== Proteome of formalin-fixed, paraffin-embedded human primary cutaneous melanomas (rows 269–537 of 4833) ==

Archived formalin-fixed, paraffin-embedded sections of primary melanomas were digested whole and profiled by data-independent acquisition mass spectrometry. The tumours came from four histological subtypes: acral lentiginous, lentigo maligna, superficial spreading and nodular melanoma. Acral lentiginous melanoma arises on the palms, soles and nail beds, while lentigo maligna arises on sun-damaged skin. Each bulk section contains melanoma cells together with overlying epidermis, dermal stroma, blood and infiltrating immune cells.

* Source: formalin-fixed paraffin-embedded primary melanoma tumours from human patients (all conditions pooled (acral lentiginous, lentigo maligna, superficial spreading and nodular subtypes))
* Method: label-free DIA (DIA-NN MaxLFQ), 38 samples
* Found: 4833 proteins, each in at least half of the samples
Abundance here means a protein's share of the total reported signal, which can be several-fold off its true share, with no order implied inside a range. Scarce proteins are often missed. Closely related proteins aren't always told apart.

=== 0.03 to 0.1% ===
gene name,protein id,protein name
A2M,P01023,Alpha-2-macroglobulin
ACTN3,Q08043,Alpha-actinin-3
ACTN4,O43707,Alpha-actinin-4
ACTR2,P61160,Actin-related protein 2
ACTR3,P61158,Actin-related protein 3
AHCY,P23526,Adenosylhomocysteinase
AKR1A1,P14550,Aldo-keto reductase family 1 member A1
AKR1C3,P42330,Aldo-keto reductase family 1 member C3
ALDH1A3,P47895,Retinaldehyde dehydrogenase 3
ALDH9A1,P49189,4-trimethylaminobutyraldehyde dehydrogenase
ALDOC,P09972,Fructose-bisphosphate aldolase C
ALYREF,Q86V81,THO complex subunit 4
AMBP,P02760,Protein AMBP
APMAP,Q9HDC9,Adipocyte plasma membrane-associated protein
APOD,P05090,Apolipoprotein D
APOE,P02649,Apolipoprotein E
APRT,P07741,Adenine phosphoribosyltransferase
ARF5,P84085,ADP-ribosylation factor 5
ARHGDIB,P52566,Rho GDP-dissociation inhibitor 2
ARL6IP5,O75915,PRA1 family protein 3
ARPC3,O15145,Actin-related protein 2/3 complex subunit 3
ARPC5,O15511,Actin-related protein 2/3 complex subunit 5
ATP1A1,P05023,Sodium/potassium-transporting ATPase subunit alpha-1
AZGP1,P25311,Zinc-alpha-2-glycoprotein
AZU1,P20160,Azurocidin
B2M,P61769,Beta-2-microglobulin
BGN,P21810,Biglycan
BLVRB,P30043,Flavin reductase (NADPH)
C3,P01024,Complement C3
CALR,P27797,Calreticulin
CANX,P27824,Calnexin
CAP1,Q01518,Adenylyl cyclase-associated protein 1
CAPG,P40121,Macrophage-capping protein
CAPN1,P07384,Calpain-1 catalytic subunit
CAPZB,P47756,F-actin-capping protein subunit beta
CBR1,P16152,Carbonyl reductase [NADPH] 1
CCS,O14618,Copper chaperone for superoxide dismutase
CD44,P16070,CD44 antigen
CDSN,Q15517,Corneodesmosin
CIRBP,Q14011,Cold-inducible RNA-binding protein
CLPP,Q16740,"ATP-dependent Clp protease proteolytic subunit, mitochondrial"
CLTC,Q00610,Clathrin heavy chain 1
CLU,P10909,Clusterin
CNDP2,Q96KP4,Cytosolic non-specific dipeptidase
COTL1,Q14019,Coactosin-like protein
CRIP1,P50238,Cysteine-rich protein 1
CS,O75390,"Citrate synthase, mitochondrial"
CSRP1,P21291,Cysteine and glycine-rich protein 1
CTSB,P07858,Cathepsin B
CYCS,P99999,Cytochrome c
DCD,P81605,Dermcidin
DCN,P07585,Decorin
DES,P17661,Desmin
DHX9,Q08211,ATP-dependent RNA helicase A
DPYSL2,Q16555,Dihydropyrimidinase-related protein 2
DPYSL3,Q14195,Dihydropyrimidinase-related protein 3
DSC1,Q08554,Desmocollin-1
DSG1,Q02413,Desmoglein-1
DSP,P15924,Desmoplakin
EEF1G,P26641,Elongation factor 1-gamma
EIF4H,Q15056,Eukaryotic translation initiation factor 4H
EIF5A,P63241,Eukaryotic translation initiation factor 5A-1
ELANE,P08246,Neutrophil elastase
ELAVL1,Q15717,ELAV-like protein 1
F13A1,P00488,Coagulation factor XIII A chain
FABP7,O15540,"Fatty acid-binding protein, brain"
FAF2,Q96CS3,FAS-associated factor 2
FKBP1A,P62942,Peptidyl-prolyl cis-trans isomerase FKBP1A
FN1,P02751,Fibronectin
FSCN1,Q16658,Fascin
GDI1,P31150,Rab GDP dissociation inhibitor alpha
GNAI2,P04899,Guanine nucleotide-binding protein G(i) subunit alpha-2
GNAI3,P08754,Guanine nucleotide-binding protein G(i) subunit alpha-3
GNB4,Q9HAV0,Guanine nucleotide-binding protein subunit beta-4
GOT2,P00505,"Aspartate aminotransferase, mitochondrial"
GPI,P06744,Glucose-6-phosphate isomerase
GPX1,P07203,Glutathione peroxidase 1
GSTO1,P78417,Glutathione S-transferase omega-1
HADHB,P55084,"Trifunctional enzyme subunit beta, mitochondrial"
HLA-A,P04439,"HLA class I histocompatibility antigen, A alpha chain"
HLA-C,P10321,"HLA class I histocompatibility antigen, C alpha chain"
HLA-DPB1,P04440,"HLA class II histocompatibility antigen, DP beta 1 chain"
HLA-DRA,P01903,"HLA class II histocompatibility antigen, DR alpha chain"
HMGB1,P09429,High mobility group protein B1
HNRNPH1,P31943,Heterogeneous nuclear ribonucleoprotein H
HNRNPH3,P31942,Heterogeneous nuclear ribonucleoprotein H3
HNRNPL,P14866,Heterogeneous nuclear ribonucleoprotein L
HNRNPM,P52272,Heterogeneous nuclear ribonucleoprotein M
HRNR,Q86YZ3,Hornerin
HSD17B10,Q99714,3-hydroxyacyl-CoA dehydrogenase type-2
HSPA1A/HSPA1B,P0DMV8,Heat shock 70 kDa protein 1A
HSPA9,P38646,"Stress-70 protein, mitochondrial"
HSPD1,P10809,"60 kDa heat shock protein, mitochondrial"
HSPE1,P61604,"10 kDa heat shock protein, mitochondrial"
IDH1,O75874,Isocitrate dehydrogenase [NADP] cytoplasmic
IGHG2,P01859,Immunoglobulin heavy constant gamma 2
IGHG3,P01860,Immunoglobulin heavy constant gamma 3
IGLL5,B9A064,Immunoglobulin lambda-like polypeptide 5
IGLV1-47,P01700,Immunoglobulin lambda variable 1-47
ILF2,Q12905,Interleukin enhancer-binding factor 2
IQGAP1,P46940,Ras GTPase-activating-like protein IQGAP1
JCHAIN,P01591,Immunoglobulin J chain
KCTD12,Q96CX2,BTB/POZ domain-containing protein KCTD12
KHSRP,Q92945,Far upstream element-binding protein 2
KRT7,P08729,"Keratin, type II cytoskeletal 7"
KRT79,Q5XKE5,"Keratin, type II cytoskeletal 79"
LAMP1,P11279,Lysosome-associated membrane glycoprotein 1
LASP1,Q14847,LIM and SH3 domain protein 1
MACROH2A1,O75367,Core histone macro-H2A.1
MFAP2,P55001,Microfibrillar-associated protein 2
MPO,P05164,Myeloperoxidase
NACA,E9PAV3,"Nascent polypeptide-associated complex subunit alpha, muscle-specific form"
NAGK,Q9UJ70,N-acetyl-D-glucosamine kinase
NONO,Q15233,Non-POU domain-containing octamer-binding protein
NPM1,P06748,Nucleophosmin
OGN,P20774,Mimecan
P4HB,P07237,Protein disulfide-isomerase
PA2G4,Q9UQ80,Proliferation-associated protein 2G4
PARK7,Q99497,Parkinson disease protein 7
PCBP2,Q15366,Poly(rC)-binding protein 2
PDLIM4,P50479,PDZ and LIM domain protein 4
PGAM1,P18669,Phosphoglycerate mutase 1
PGD,P52209,"6-phosphogluconate dehydrogenase, decarboxylating"
PGM1,P36871,Phosphoglucomutase-1
PGRMC1,O00264,Membrane-associated progesterone receptor component 1
PHB1,P35232,Prohibitin 1
PHB2,Q99623,Prohibitin-2
PRDX3,P30048,"Thioredoxin-dependent peroxide reductase, mitochondrial"
PRDX5,P30044,"Peroxiredoxin-5, mitochondrial"
PSAP,P07602,Prosaposin
PSMA4,P25789,Proteasome subunit alpha type-4
PSMA5,P28066,Proteasome subunit alpha type-5
PSMA7,O14818,Proteasome subunit alpha type-7
PSMB4,P28070,Proteasome subunit beta type-4
PTGES3,Q15185,Prostaglandin E synthase 3
PYGB,P11216,"Glycogen phosphorylase, brain form"
QDPR,P09417,Dihydropteridine reductase
RAB10,P61026,Ras-related protein Rab-10
RAB14,P61106,Ras-related protein Rab-14
RAB1B,Q9H0U4,Ras-related protein Rab-1B
RAB25,P57735,Ras-related protein Rab-25
RAB33B,Q9H082,Ras-related protein Rab-33B
RAB5B,P61020,Ras-related protein Rab-5B
RAB5C,P51148,Ras-related protein Rab-5C
RAB7A,P51149,Ras-related protein Rab-7a
RALY,Q9UKM9,RNA-binding protein Raly
RAP1A,P62834,Ras-related protein Rap-1A
RBMX,P38159,"RNA-binding motif protein, X chromosome"
RHOA,P61586,Transforming protein RhoA
RPL10,P27635,Large ribosomal subunit protein uL16
RPL13A,P40429,Large ribosomal subunit protein uL13
RPL14,P50914,Large ribosomal subunit protein eL14
RPL21,P46778,Large ribosomal subunit protein eL21
RPL26,P61254,Large ribosomal subunit protein uL24
RPL27,P61353,Large ribosomal subunit protein eL27
RPL28,P46779,Large ribosomal subunit protein eL28
RPL3,P39023,Large ribosomal subunit protein uL3
RPL30,P62888,Large ribosomal subunit protein eL30
RPL35,P42766,Large ribosomal subunit protein uL29
RPL5,P46777,Large ribosomal subunit protein uL18
RPL7A,P62424,Large ribosomal subunit protein eL8
RPL9,P32969,Large ribosomal subunit protein uL6
RPLP0,P05388,Large ribosomal subunit protein uL10
RPLP2,P05387,Large ribosomal subunit protein P2
RPS10,P46783,Small ribosomal subunit protein eS10
RPS17,P08708,Small ribosomal subunit protein eS17
RPS21,P63220,Small ribosomal subunit protein eS21
RPS7,P62081,Small ribosomal subunit protein eS7
SERPINA1,P01009,Alpha-1-antitrypsin
SFN,P31947,14-3-3 protein sigma
SNRPB,P14678,Small nuclear ribonucleoprotein-associated proteins B and B'
SNRPD1,P62314,Small nuclear ribonucleoprotein Sm D1
SNRPD2,P62316,Small nuclear ribonucleoprotein Sm D2
SNRPE,P62304,Small nuclear ribonucleoprotein E
SSBP1,Q04837,"Single-stranded DNA-binding protein, mitochondrial"
STOM,P27105,Stomatin
SUB1,P53999,Activated RNA polymerase II transcriptional coactivator p15
SUMO3,P55854,Small ubiquitin-related modifier 3
TAF15,Q92804,TATA-binding protein-associated factor 2N
TALDO1,P37837,Transaldolase
TBCB,Q99426,Tubulin-folding cofactor B
TGFBI,Q15582,Transforming growth factor-beta-induced protein ig-h3
TMSB4X,P62328,Thymosin beta-4
TUBA1A,Q71U36,Tubulin alpha-1A chain
TUFM,P49411,"Elongation factor Tu, mitochondrial"
TYMP,P19971,Thymidine phosphorylase
UBA1,P22314,Ubiquitin-like modifier-activating enzyme 1
UBE2N,P61088,Ubiquitin-conjugating enzyme E2 N
UBE2V2,Q15819,Ubiquitin-conjugating enzyme E2 variant 2
VCP,P55072,Transitional endoplasmic reticulum ATPase
VDAC1,P21796,Non-selective voltage-gated ion channel VDAC1
WDR1,O75083,WD repeat-containing protein 1
XRCC6,P12956,X-ray repair cross-complementing protein 6
YWHAB,P31946,14-3-3 protein beta/alpha
YWHAE,P62258,14-3-3 protein epsilon
YWHAG,P61981,14-3-3 protein gamma
YWHAH,Q04917,14-3-3 protein eta

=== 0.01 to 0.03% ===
gene,protein id,protein name
A1BG,P04217,Alpha-1B-glycoprotein
ACSL1,P33121,Long-chain-fatty-acid--CoA ligase 1
ACTA2,P62736,"Actin, aortic smooth muscle"
AK2,P54819,"Adenylate kinase 2, mitochondrial"
ALDH1A1,P00352,Aldehyde dehydrogenase 1A1
ALDH2,P05091,"Aldehyde dehydrogenase, mitochondrial"
ANXA4,P09525,Annexin A4
ARF1,P84077,ADP-ribosylation factor 1
ARF4,P18085,ADP-ribosylation factor 4
ATP5ME,P56385,"ATP synthase F(0) complex subunit e, mitochondrial"
ATP5PO,P48047,"ATP synthase peripheral stalk subunit OSCP, mitochondrial"
C1QA,P02745,Complement C1q subcomponent subunit A
CA1,P00915,Carbonic anhydrase 1
CALU,O43852,Calumenin
CAPNS1,P04632,Calpain small subunit 1
CAT,P04040,Catalase
CCT3,P49368,T-complex protein 1 subunit gamma
COL4A1,P02462,Collagen alpha-1(IV) chain
COX5A,P20674,"Cytochrome c oxidase subunit 5A, mitochondrial"
COX5B,P10606,"Cytochrome c oxidase subunit 5B, mitochondrial"
COX6C,P09669,Cytochrome c oxidase subunit 6C
CRABP2,P29373,Cellular retinoic acid-binding protein 2
CSTB,P04080,Cystatin-B
DDOST,P39656,Dolichyl-diphosphooligosaccharide--protein glycosyltransferase 48 kDa subunit
DLST,P36957,"Dihydrolipoyllysine-residue succinyltransferase component of 2-oxoglutarate dehydrogenase complex, mitochondrial"
DMKN,Q6E0U4,Dermokine
DYNLL1,P63167,"Dynein light chain 1, cytoplasmic"
EIF4A1,P60842,Eukaryotic initiation factor 4A-I
EZR,P15311,Ezrin
FBLN1,P23142,Fibulin-1
FLNB,O75369,Filamin-B
FUBP1,Q96AE4,Far upstream element-binding protein 1
G6PD,P11413,Glucose-6-phosphate 1-dehydrogenase
GDI2,P50395,Rab GDP dissociation inhibitor beta
KHDRBS1,Q07666,"KH domain-containing, RNA-binding, signal transduction-associated protein 1"
KRT19,P08727,"Keratin, type I cytoskeletal 19"
LAMTOR4,Q0VGL1,Ragulator complex protein LAMTOR4
MDH1,P40925,"Malate dehydrogenase, cytoplasmic"
NUCKS1,Q9H1E3,Nuclear ubiquitous casein and cyclin-dependent kinase substrate 1
PDIA6,Q15084,Protein disulfide-isomerase A6
PGRMC2,O15173,Membrane-associated progesterone receptor component 2
PHGDH,O43175,D-3-phosphoglycerate dehydrogenase
PLD3,Q8IV08,5'-3' exonuclease PLD3
PLEC,Q15149,Plectin
PLIN1,O60240,Perilipin-1
PSMA6,P60900,Proteasome subunit alpha type-6
PSMB1,P20618,Proteasome subunit beta type-1
PSMB6,P28072,Proteasome subunit beta type-6
PTBP1,P26599,Polypyrimidine tract-binding protein 1
RPL17,P18621,Large ribosomal subunit protein uL22
RPLP1,P05386,Large ribosomal subunit protein P1
RPS12,P25398,Small ribosomal subunit protein eS12
S100A10,P60903,Protein S100-A10
SBSN,Q6UWP8,Suprabasin
SERPINH1,P50454,Serpin H1
SH3BGRL,O75368,Adapter SH3BGRL
SLC4A1,P02730,Band 3 anion transport protein
SNRPGP15/SNRPG,A8MWD9,Putative small nuclear ribonucleoprotein G-like protein 15
SOD2,P04179,"Superoxide dismutase [Mn], mitochondrial"
SRSF6,Q13247,Serine/arginine-rich splicing factor 6
SSR4,P51571,Translocon-associated protein subunit delta
THY1,P04216,Thy-1 membrane glycoprotein
TMSB10,P63313,Thymosin beta-10
TOLLIP,Q9H0E2,Toll-interacting protein
TRA2B,P62995,Transformer-2 protein homolog beta
TTR,P02766,Transthyretin
TUBA4A,P68366,Tubulin alpha-4A chain
TUBB2A,Q13885,Tubulin beta-2A chain
TXNDC5,Q8NBS9,Thioredoxin domain-containing protein 5
VDAC2,P45880,Non-selective voltage-gated ion channel VDAC2
WARS1,P23381,"Tryptophan--tRNA ligase, cytoplasmic"
XRCC5,P13010,X-ray repair cross-complementing protein 5